Sus scrofa protein phosphatase 1, regulatory (inhibitor) subunit 14C (PPP1R14C)

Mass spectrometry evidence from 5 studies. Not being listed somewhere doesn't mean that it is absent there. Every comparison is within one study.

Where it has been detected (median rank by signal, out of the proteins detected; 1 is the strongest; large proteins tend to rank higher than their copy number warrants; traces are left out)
* skeletal muscle: rank 470 of 780 (1 study)
* heart left ventricle: rank 1000 of 3500 (1 study)
* fermented sausage (Sus scrofa with Lactococcus lactis): rank 880 of 1900 (1 study)
* left ventricle: rank 1900 of 5000 (1 study)
* right ventricle: rank 1900 of 5000 (1 study)
* right atrium: rank 2100 of 5200 (1 study)
* left atrium: rank 2400 of 5200 (1 study)
* longissimus dorsi muscle: rank 2700 of 5100 (1 study)

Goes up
* longissimus dorsi muscle of large-body Lijiang pigs; 6 months vs 0 months old, large-body Lijiang pigs: 8.9-fold (n=3)
* longissimus dorsi muscle of small-body Lijiang pigs; 6 months vs 0 months old, small-body Lijiang pigs: 7.7-fold (n=3)